Title: CELE_Y59A8B.12 (MATH domain-containing protein), Caenorhabditis elegans

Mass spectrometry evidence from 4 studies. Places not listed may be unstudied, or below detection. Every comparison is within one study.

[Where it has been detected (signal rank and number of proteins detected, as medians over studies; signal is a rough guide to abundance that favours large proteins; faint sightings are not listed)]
whole organism — rank 2500 of 4200 (2 studies, 2200 to 2700)
whole animal — rank 4200 of 6000 (1 study)

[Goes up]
whole L1 larvae of Caenorhabditis elegans lin-52(n771) mutants | UV-B (60 mJ/cm2, 6 h) vs mock treatment | 1.6× (n=5)
whole 4-day-old adult Caenorhabditis elegans EG1285 unc-47p::GFP GABAergic reporter worms | 200 µg/mL silica nanoparticles vs water mock control | 1.7× (n=6)